**TG 18:1_38:3**

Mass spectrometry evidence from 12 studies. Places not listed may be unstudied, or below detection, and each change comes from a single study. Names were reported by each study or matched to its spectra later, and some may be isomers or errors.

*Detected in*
* blood plasma (Homo sapiens) — 3 studies
* liver (Mus musculus) — 2 studies
* blood serum (Homo sapiens) — 1 study
* umbilical cord blood plasma (Homo sapiens) — 1 study
* MCF-7 cells (Homo sapiens) — 1 study
* T-47D cells (Homo sapiens) — 1 study
* A549 cells (Homo sapiens) — 1 study
* bone marrow-derived macrophages (Mus musculus) — 1 study
* liver tumor (Mus musculus) — 1 study
* white adipose tissue (Myotis lucifugus) — 1 study

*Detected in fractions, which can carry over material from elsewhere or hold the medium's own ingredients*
* SH-SY5Y cells, endolysosomes (Homo sapiens) — 1 study

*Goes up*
* bone marrow-derived macrophages from male C57BL/6J mice | acetylated LDL preload vs untreated | 10× (n=4)
* bone marrow-derived macrophages from male C57BL/6J mice | TLR3 ligand (48 h) vs untreated | 19× (n=4)
* bone marrow-derived macrophages from male C57BL/6J mice | TLR4 ligand (48 h) vs untreated | 26× (n=4)
* bone marrow-derived macrophages from male C57BL/6J mice | TLR2 ligand (48 h) vs no ligand, both preloaded with acetylated LDL | 1.8× (n=4); this study has 4 more such comparisons
* bone marrow-derived macrophages differentiated in culture from C57BL/6J mice | TLR3 ligand (24 h) vs untreated | 5.1× (n=4)
* bone marrow-derived macrophages differentiated in culture from C57BL/6J mice | TLR4 ligand (24 h) vs untreated | 2.9× (n=4)
* bone marrow-derived macrophages differentiated in culture from C57BL/6J mice | TLR3 ligand (48 h) vs untreated | 17× (n=4)
* bone marrow-derived macrophages differentiated in culture from C57BL/6J mice | TLR4 ligand (48 h) vs untreated | 8.5× (n=4)
* bone marrow-derived macrophages differentiated in culture from C57BL/6J mice | TLR7 ligand (48 h) vs untreated | 2.1× (n=4)
* bone marrow-derived macrophages from C57BL/6J mice | TLR3 ligand (48 h) vs untreated, wild type | 12× (n=3)
* bone marrow-derived macrophages from C57BL/6J mice | TLR4 ligand (48 h) vs untreated, wild type | 8.2× (n=4)
* bone marrow-derived macrophages from C57BL/6J mice | TLR4 ligand (48 h) vs untreated, TRIF knockout | 3.4× (n=3)
* bone marrow-derived macrophages from C57BL/6J mice | TLR3 ligand (48 h) vs untreated | 28× (n=4)
* bone marrow-derived macrophages from C57BL/6J mice | TLR4 ligand (48 h) vs untreated | 7.8× (n=4)
* bone marrow-derived macrophages from C57BL/6J mice | TLR7 ligand (48 h) vs untreated | 4.2× (n=4)
* bone marrow-derived macrophages from C57BL/6J mice | TLR9 ligand (48 h) vs untreated | 2.2× (n=4)
* bone marrow-derived macrophages from C57BL/6J mice, wild-type | interferon-gamma vs untreated | 1.9× (n=4)
* bone marrow-derived macrophages from C57BL/6J mice, wild-type | TLR3 ligand vs untreated | 9.3× (n=4)
* bone marrow-derived macrophages from C57BL/6J mice, wild-type | TLR4 ligand vs untreated | 2.2× (n=4)
* bone marrow-derived macrophages from C57BL/6J mice, wild-type | TLR4 ligand plus interferon-gamma vs untreated | 6.4× (n=4)
* bone marrow-derived macrophages from C57BL/6J mice, IFNAR knockout | TLR4 ligand plus interferon-gamma vs untreated, in IFNAR knockout cells | 5.4× (n=4)
* liver of adult male C57BL/6N mice | high fat diet vs control diet, both PBS injected | 6.2× (n=4)
* liver of adult male mice | chronic 10% CCl4 vs olive oil control | 2.2× (n=6)
* human MCF-7 breast cancer cells | giredestrant (7 days) vs DMSO | 1.8× (n=4)
* human MCF-7 breast cancer cells | palbociclib (200 nM, 7 days) vs DMSO | 2.1× (n=4)
* human MCF-7 breast cancer cells | giredestrant plus palbociclib (7 days) vs DMSO | 5.2× (n=4)

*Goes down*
* bone marrow-derived macrophages differentiated in culture from C57BL/6J mice | TLR7 ligand (24 h) vs untreated | 1.7× (n=4)